== Deoxyhypusine hydroxylase (dohh), Danio rerio ==

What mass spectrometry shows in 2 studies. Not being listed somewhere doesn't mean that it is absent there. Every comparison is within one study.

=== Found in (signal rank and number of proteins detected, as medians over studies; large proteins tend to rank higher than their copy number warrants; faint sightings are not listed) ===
  PAC2 cells	rank 3200 of 6400 (1 study)
  larval trunk	rank 4500 of 6800 (1 study)

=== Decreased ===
  day 28 (late stationary phase) vs day 4 (early exponential phase) [zebrafish PAC2 embryonic cell line cultured cells]: 2.8× (n=3)
  day 18 (early stationary phase) vs day 7 (mid-exponential phase) [zebrafish PAC2 embryonic cell line cultured cells]: 2.8× (n=3)